**Chlamydomonas reinhardtii CHLRE_01g009350v5, Agmatine deiminase**

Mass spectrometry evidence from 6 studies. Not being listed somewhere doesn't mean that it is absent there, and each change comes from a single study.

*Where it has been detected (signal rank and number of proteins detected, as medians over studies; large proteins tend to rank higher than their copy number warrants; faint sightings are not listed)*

- cultured cells [no. 1300 of 3400 (5 studies, 440 to 3000)]

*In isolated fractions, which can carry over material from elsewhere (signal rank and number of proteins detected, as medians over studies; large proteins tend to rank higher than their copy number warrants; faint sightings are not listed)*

- cultured cells, mitochondria [no. 120 of 600 (1 study)]

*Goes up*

- stt7 knockout vs wild type — Chlamydomonas reinhardtii cells — 6.9× (n=4)